**Caenorhabditis elegans CELE_T21C9.6 (Phosphoenolpyruvate synthase)**

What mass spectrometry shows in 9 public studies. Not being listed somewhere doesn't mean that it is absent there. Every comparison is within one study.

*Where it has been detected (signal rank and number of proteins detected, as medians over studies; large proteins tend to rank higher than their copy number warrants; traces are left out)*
intestine  rank 1300 of 2100 (1 study)
young adult  rank 2600 of 5200 (2 studies, 2200 to 2900)
whole animal  rank 3200 of 5500 (2 studies, 2700 to 3700)

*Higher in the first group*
whole daf-2(e1370) mutant Caenorhabditis elegans larvae; L3 larvae (exiting dauer) vs dauer larvae: quantified only in L3 larva (n=3)

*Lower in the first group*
whole L1 larvae of Caenorhabditis elegans (wild type N2); UV-B (60 mJ/cm2, 6 h) vs mock treatment: 1.9-fold (n=5)
whole L1 larvae of Caenorhabditis elegans lin-52(n771) mutants; UV-B (60 mJ/cm2, 6 h) vs mock treatment: 1.9-fold (n=5)
insoluble protein aggregates from Caenorhabditis elegans; day 6 vs day 0, wild type: 1.7-fold (n=3)

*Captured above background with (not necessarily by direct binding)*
streptavidin pull-downs of biotinylated proteins from whole L4/young adult Caenorhabditis elegans MP3 strain; SUTU-7::TurboID pull-down vs SEC-61.B TurboID control: 3.6-fold (n=3)
streptavidin pull-downs of biotinylated proteins from whole L4/young adult Caenorhabditis elegans MP3 strain; SUTU-7::TurboID pull-down in maco-1 mutant vs SEC-61.B TurboID control: 3.8-fold (n=3)

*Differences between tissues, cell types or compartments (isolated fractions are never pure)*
Caenorhabditis elegans; gonad vs intestine, single-worm tissue: quantified only in intestine, 1 worm (n=6)
Caenorhabditis elegans; gonad vs intestine, tissue pooled from five worms: quantified only in intestine, 5 worms (n=4)
Caenorhabditis elegans; gonad vs intestine: quantified only in intestine (n=3)